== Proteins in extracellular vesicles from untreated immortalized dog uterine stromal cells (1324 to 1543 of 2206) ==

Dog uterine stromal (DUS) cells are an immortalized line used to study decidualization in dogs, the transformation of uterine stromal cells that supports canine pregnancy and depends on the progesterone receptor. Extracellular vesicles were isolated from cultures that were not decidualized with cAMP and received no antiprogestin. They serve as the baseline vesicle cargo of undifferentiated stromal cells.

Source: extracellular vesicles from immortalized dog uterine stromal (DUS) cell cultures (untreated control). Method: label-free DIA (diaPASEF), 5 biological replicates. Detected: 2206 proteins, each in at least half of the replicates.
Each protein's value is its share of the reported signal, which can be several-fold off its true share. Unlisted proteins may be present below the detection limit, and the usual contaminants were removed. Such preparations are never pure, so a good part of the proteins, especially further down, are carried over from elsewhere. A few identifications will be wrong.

1324. NMT1 – Glycylpeptide N-tetradecanoyltransferase [40 ppm]
1325. EIF5B – Eukaryotic translation initiation factor 5B [40 ppm]
1326. AP3M1 – AP-3 complex subunit mu-1 [40 ppm, detected in 4 of 5]
1327. SSBP1 – Single-stranded DNA-binding protein [40 ppm]
1328. AP3B1 – AP-3 complex subunit beta-1 [40 ppm]
1329. YAP1 – Transcriptional coactivator YAP1 [40 ppm]
1330. LDLR – Low density lipoprotein receptor [39 ppm]
1331. SUPT16H – FACT complex subunit [39 ppm]
1332. GMPS – GMP synthase (glutamine-hydrolyzing) [39 ppm]
1333. SRRM2 – Serine/arginine repetitive matrix 2 [39 ppm, detected in 4 of 5]
1334. ADSL – Adenylosuccinate lyase [39 ppm]
1335. ENPP4 – Ectonucleotide pyrophosphatase/phosphodiesterase 4 [39 ppm]
1336. PRIM2 – DNA primase large subunit [39 ppm]
1337. A0A8P0P691 – Aldo-keto reductase family 1 member A1 [39 ppm]
1338. EPHB2 – receptor protein-tyrosine kinase [39 ppm]
1339. ADSS2 – Adenylosuccinate synthetase isozyme 2 [39 ppm]
1340. ETHE1 – ETHE1 persulfide dioxygenase [39 ppm]
1341. PPM1G – Protein phosphatase, Mg2+/Mn2+ dependent 1G [39 ppm]
1342. PRPF4 – Pre-mRNA processing factor 4 [39 ppm]
1343. DTNA – Dystrobrevin alpha [39 ppm]
1344. USP10 – Ubiquitin carboxyl-terminal hydrolase [39 ppm]
1345. C17H1orf68 – Chromosome 1 open reading frame 68 [39 ppm, detected in 3 of 5]
1346. FTL – Ferritin light chain [39 ppm]
1347. PPP3CB – Serine/threonine-protein phosphatase [39 ppm]
1348. PPL – Periplakin [38 ppm]
1349. IGF2BP1 – Insulin-like growth factor 2 mRNA-binding protein 1 [38 ppm]
1350. LAMA3 – Laminin subunit alpha 3 [38 ppm, detected in 4 of 5]
1351. Y-FGCZCont00443 [38 ppm]
1352. AQR – RNA helicase aquarius [38 ppm]
1353. LGALS9 – Galectin [38 ppm, detected in 4 of 5]
1354. PSMB3 – Proteasome subunit beta [38 ppm]
1355. GGCT – gamma-glutamylcyclotransferase [38 ppm]
1356. NPEPPS – Aminopeptidase [38 ppm]
1357. SF3B4 – Splicing factor 3b subunit 4 [38 ppm]
1358. MTOR – Serine/threonine-protein kinase mTOR [38 ppm]
1359. GTF2I – General transcription factor IIi [38 ppm]
1360. GLB1 – Beta-galactosidase [38 ppm]
1361. MCAM – Melanoma cell adhesion molecule [38 ppm]
1362. PARVA – Parvin alpha [38 ppm]
1363. SCFD1 – Sec1 family domain containing 1 [37 ppm]
1364. RACGAP1 – Rac GTPase activating protein 1 [37 ppm]
1365. CYC1 – Glycosylphosphatidylinositol anchor attachment 1 [37 ppm]
1366. ADD1 – Adducin 1 [37 ppm]
1367. DNPEP – Aspartyl aminopeptidase [37 ppm]
1368. TRIP6 – Thyroid hormone receptor interactor 6 [37 ppm]
1369. MARK2 – non-specific serine/threonine protein kinase [37 ppm]
1370. TIA1 – TIA1 cytotoxic granule associated RNA binding protein [37 ppm]
1371. BPNT1 – 3'(2'), 5'-bisphosphate nucleotidase 1 [37 ppm]
1372. Y-FGCZCont00032 – zz_FGCZCont0031_P02788_TRFL_HUMAN blastpHomologue_0.0 [37 ppm]
1373. NXN – Nucleoredoxin [37 ppm]
1374. PALS2 – Protein associated with LIN7 2, MAGUK p55 family member [37 ppm]
1375. MSH2 – DNA mismatch repair protein [37 ppm]
1376. ESYT2 – Extended synaptotagmin 2 [37 ppm]
1377. VPS16 – Vacuolar protein sorting-associated protein 16 homolog [37 ppm]
1378. AKR7A2 – Aldo-keto reductase family 7 like (gene/pseudogene) [37 ppm]
1379. MAGED2 – MAGE family member D2 [37 ppm]
1380. LOC607011 – UDP-N-acetylglucosamine pyrophosphorylase 1 like 1 [37 ppm]
1381. BRD1 – Bromodomain containing 1 [37 ppm, detected in 4 of 5]
1382. PSMA3 – Proteasome 20S subunit alpha 3 [37 ppm]
1383. CYCS – Cytochrome c [36 ppm]
1384. LYAR – Ly1 antibody reactive [36 ppm]
1385. SELENBP1 – Methanethiol oxidase [36 ppm]
1386. SLC38A1 – Solute carrier family 38 member 1 [36 ppm]
1387. PAPSS2 – Uncharacterized protein [36 ppm]
1388. EPB41 – Protein 4.1 [36 ppm]
1389. KIAA1522 [36 ppm]
1390. SKIC3 – Tetratricopeptide repeat domain 37 [36 ppm]
1391. FAM120A – Family with sequence similarity 120A [36 ppm]
1392. ARPC1B – Actin-related protein 2/3 complex subunit [36 ppm]
1393. COPZ1 – Coatomer subunit zeta [36 ppm]
1394. TXNL1 – Thioredoxin like 1 [36 ppm]
1395. EFNB1 – Ephrin B1 [36 ppm]
1396. NEDD4 – HECT-type E3 ubiquitin transferase [35 ppm]
1397. RBM12 – Copine 1 [35 ppm]
1398. SNX33 – Sorting nexin [35 ppm]
1399. SPR – Sepiapterin reductase [35 ppm]
1400. DCTN4 – Dynactin subunit 4 [35 ppm]
1401. DCXR – Dicarbonyl and L-xylulose reductase [35 ppm]
1402. SYPL1 – Synaptophysin like 1 [35 ppm]
1403. DOCK1 – Dedicator of cytokinesis 1 [35 ppm]
1404. ARL2 – ADP-ribosylation factor-like protein 2 [35 ppm]
1405. KIF23 – Kinesin-like protein [35 ppm]
1406. CRTAP – Cartilage associated protein [35 ppm, detected in 4 of 5]
1407. PNKP – Polynucleotide kinase 3'-phosphatase [35 ppm, detected in 4 of 5]
1408. COL3A1 – Collagen type III alpha 1 chain [35 ppm]
1409. GYG1 – Glycogenin 1 [35 ppm, detected in 4 of 5]
1410. MXRA8 – Matrix remodeling-associated protein 8 [35 ppm]
1411. ETF1 – Eukaryotic peptide chain release factor subunit 1 [35 ppm]
1412. NACA – Nascent polypeptide associated complex subunit alpha [35 ppm]
1413. SKIC2 – Ski2 like RNA helicase [35 ppm]
1414. UTP18 – UTP18 small subunit processome component [35 ppm, detected in 4 of 5]
1415. STEAP3 – STEAP3 metalloreductase [35 ppm]
1416. SRSF10 – Serine and arginine rich splicing factor 10 [35 ppm]
1417. KIF15 – Kinesin family member 15 [34 ppm]
1418. DDX24 – ATP-dependent RNA helicase [34 ppm, detected in 4 of 5]
1419. KIF11 – Kinesin family member 11 [34 ppm, detected in 4 of 5]
1420. SRPK2 – SRSF protein kinase 2 [34 ppm, detected in 4 of 5]
1421. DPP7 – Dipeptidyl peptidase 7 [34 ppm]
1422. INF2 – Inverted formin 2 [34 ppm]
1423. SUSD3 – Sushi domain containing 3 [34 ppm]
1424. ARPC2 – Arp2/3 complex 34 kDa subunit [34 ppm]
1425. PSME2 – Proteasome activator subunit 2 [34 ppm]
1426. MMS19 – MMS19 nucleotide excision repair protein [34 ppm]
1427. LRRC59 – Leucine rich repeat containing 59 [34 ppm]
1428. SCRIB – Scribble planar cell polarity protein [34 ppm]
1429. STOML2 – Stomatin like 2 [34 ppm]
1430. GSK3A – [tau protein] kinase [34 ppm]
1431. RPS21 – 40S ribosomal protein S21 [34 ppm, detected in 4 of 5]
1432. SRP54 – Signal recognition particle subunit SRP54 [34 ppm]
1433. DHX16 – RNA helicase [34 ppm]
1434. EHHADH – enoyl-CoA hydratase [34 ppm]
1435. ZNF667 – Zinc finger protein 667 [34 ppm, detected in 3 of 5]
1436. MTA1 – Metastasis associated 1 [34 ppm]
1437. SERPINB6 – Serpin family B member 6 [34 ppm]
1438. MAP7D1 – MAP7 domain containing 1 [34 ppm, detected in 4 of 5]
1439. OSMR – Oncostatin M receptor [33 ppm]
1440. WARS1 – Tryptophan--tRNA ligase, cytoplasmic [33 ppm]
1441. GCN1 – GCN1 activator of EIF2AK4 [33 ppm]
1442. DIMT1 – rRNA adenine N(6)-methyltransferase [33 ppm, detected in 4 of 5]
1443. MTREX – Mtr4 exosome RNA helicase [33 ppm]
1444. MAT2B – Methionine adenosyltransferase 2 subunit beta [33 ppm]
1445. ATP6V1D – V-type proton ATPase subunit D [33 ppm]
1446. ARG1 – Arginase [33 ppm]
1447. EIF2A – Eukaryotic translation initiation factor 2A [33 ppm]
1448. ARPC1A – Actin-related protein 2/3 complex subunit [33 ppm]
1449. PPP2R1B – Protein phosphatase 2 scaffold subunit Abeta [33 ppm]
1450. CHD4 – DNA helicase [32 ppm]
1451. NCAPH – Condensin complex subunit 2 [32 ppm]
1452. EIF4H – Eukaryotic translation initiation factor 4H [32 ppm]
1453. NCBP1 – Nuclear cap binding protein subunit 1 [32 ppm]
1454. DAAM1 – Dishevelled associated activator of morphogenesis 1 [32 ppm]
1455. SEC23IP – SEC23 interacting protein [32 ppm]
1456. DDAH1 – dimethylargininase [32 ppm]
1457. STK26 – Serine/threonine kinase 26 [32 ppm]
1458. DBI – Acyl-CoA-binding protein [32 ppm]
1459. USP24 – ubiquitinyl hydrolase 1 [32 ppm]
1460. DHX8 – RNA helicase [32 ppm, detected in 4 of 5]
1461. USP8 – Ubiquitin specific peptidase 8 [32 ppm]
1462. WDFY1 – WD repeat and FYVE domain containing 1 [32 ppm, detected in 4 of 5]
1463. USO1 – General vesicular transport factor p115 [32 ppm]
1464. HARS1 – Histidine--tRNA ligase, cytoplasmic [32 ppm]
1465. CAPRIN1 – Cell cycle associated protein 1 [31 ppm]
1466. PDGFRB – Platelet-derived growth factor receptor beta [31 ppm]
1467. ANTXR2 – Anthrax toxin receptor [31 ppm]
1468. NDRG3 – NDRG family member 3 [31 ppm]
1469. LOXL2 – Lysyl oxidase homolog [31 ppm, detected in 4 of 5]
1470. ZC3HAV1 – Zinc finger CCCH-type containing, antiviral 1 [31 ppm]
1471. GRK6 – G protein-coupled receptor kinase [31 ppm]
1472. HYOU1 – Hypoxia up-regulated 1 [31 ppm]
1473. EDF1 – Endothelial differentiation related factor 1 [31 ppm]
1474. PLS3 – Plastin 3 [31 ppm]
1475. PCNP – PEST proteolytic signal-containing nuclear protein [31 ppm]
1476. URB1 – URB1 ribosome biogenesis homolog [31 ppm, detected in 3 of 5]
1477. PCID2 – PCI domain-containing protein 2 [31 ppm]
1478. RASA4B – RAS p21 protein activator 4 [31 ppm]
1479. PSME4 – Proteasome activator subunit 4 [31 ppm]
1480. PDE12 – Phosphodiesterase 12 [31 ppm]
1481. SNX1 – Sorting nexin 1 [31 ppm]
1482. ASAH1 – ceramidase [31 ppm]
1483. RBMX – RNA binding motif protein X-linked [31 ppm]
1484. NAGLU – N-acetyl-alpha-glucosaminidase [31 ppm]
1485. MOV10 – RNA helicase [30 ppm]
1486. GEMIN5 – Gem nuclear organelle associated protein 5 [30 ppm]
1487. GYS1 – Glycogen [starch] synthase [30 ppm]
1488. ARHGEF1 – Rho guanine nucleotide exchange factor 1 [30 ppm]
1489. KPNA2 – Importin subunit alpha [30 ppm]
1490. DPP3 – Dipeptidyl peptidase 3 [30 ppm]
1491. A0A8I3PJM3 – AHNAK nucleoprotein 2 [30 ppm]
1492. NIBAN1 – Niban apoptosis regulator 1 [30 ppm]
1493. AK1 – Adenylate kinase isoenzyme 1 [30 ppm]
1494. CLASP2 – Cytoplasmic linker associated protein 2 [30 ppm]
1495. RPS27L – 40S ribosomal protein S27 [30 ppm]
1496. PRKACB – cAMP-dependent protein kinase [30 ppm]
1497. VANGL1 – Vang-like protein [30 ppm]
1498. TPT1 – TCTP domain-containing protein [30 ppm]
1499. ZC3H18 – Zinc finger CCCH-type containing 18 [30 ppm, detected in 3 of 5]
1500. C11orf68 – Chromosome 11 open reading frame 68 [30 ppm]
1501. DAG1 – Dystroglycan 1 [30 ppm]
1502. IMPA2 – Inositol-1-monophosphatase [30 ppm, detected in 3 of 5]
1503. GPS1 – G protein pathway suppressor 1 [30 ppm]
1504. PAPSS1 – 3'-phosphoadenosine 5'-phosphosulfate synthase 1 [29 ppm]
1505. SNU13 – Ribonucloprotein [29 ppm, detected in 4 of 5]
1506. PPM1B – protein-serine/threonine phosphatase [29 ppm]
1507. C6H7orf50 – Chromosome 6 C7orf50 homolog [29 ppm, detected in 4 of 5]
1508. FUS – FUS RNA binding protein [29 ppm]
1509. RFC3 – Replication factor C subunit 3 [29 ppm]
1510. RPL7L1 – Ribosomal protein L7 like 1 [29 ppm, detected in 4 of 5]
1511. COTL1 – Coactosin like F-actin binding protein 1 [29 ppm, detected in 4 of 5]
1512. LRRC8A – Leucine rich repeat containing 8 VRAC subunit A [29 ppm]
1513. LLGL2 – LLGL scribble cell polarity complex component 2 [29 ppm]
1514. SUPT5H – Transcription elongation factor SPT5 [29 ppm]
1515. EPB41L5 – Band 4.1-like protein 5 [29 ppm]
1516. ELOB – Ubiquitin-like domain-containing protein [29 ppm]
1517. ATP2A2 – Sarcoplasmic/endoplasmic reticulum calcium ATPase 2 [29 ppm]
1518. TGFBR2 – TGF-beta receptor type-2 [28 ppm]
1519. MINDY1 – Ubiquitin carboxyl-terminal hydrolase [28 ppm]
1520. SPART – Spartin [28 ppm, detected in 4 of 5]
1521. RBM8A – RNA-binding protein 8A [28 ppm]
1522. Y-FGCZCont00486 [28 ppm, detected in 4 of 5]
1523. SEMA3D – Semaphorin 3D [28 ppm, detected in 3 of 5]
1524. ATP11A – Phospholipid-transporting ATPase [28 ppm, detected in 4 of 5]
1525. WDR48 – WD repeat-containing protein 48 [28 ppm]
1526. TCEA1 – palmitoyl-protein hydrolase [28 ppm, detected in 4 of 5]
1527. ARSB – Arylsulfatase B [28 ppm]
1528. PRIM1 – DNA primase [28 ppm]
1529. RPA3 – Replication protein A3 [28 ppm, detected in 3 of 5]
1530. MYH7 – Myosin-7 [28 ppm]
1531. VPS11 – Vacuolar protein sorting-associated protein 11 homolog [28 ppm]
1532. RRBP1 – Ribosome-binding protein 1 [28 ppm]
1533. TCF25 – Transcription factor 25 [28 ppm]
1534. TM9SF2 – Transmembrane 9 superfamily member [28 ppm]
1535. SNX5 – Sorting nexin 5 [28 ppm]
1536. ACVR1 – Serine/threonine-protein kinase receptor [28 ppm, detected in 4 of 5]
1537. PICALM – Phosphatidylinositol binding clathrin assembly protein [28 ppm]
1538. cyb5A – Cytochrome b5 type A (microsomal) [28 ppm]
1539. THBS1 – Thrombospondin 1 [28 ppm]
1540. NAMPT – Nicotinamide phosphoribosyltransferase [28 ppm]
1541. STXBP5 – Syntaxin binding protein 5 [28 ppm, detected in 4 of 5]
1542. SRPRA – Signal recognition particle receptor subunit alpha [28 ppm]
1543. NUMB – Protein numb homolog [28 ppm]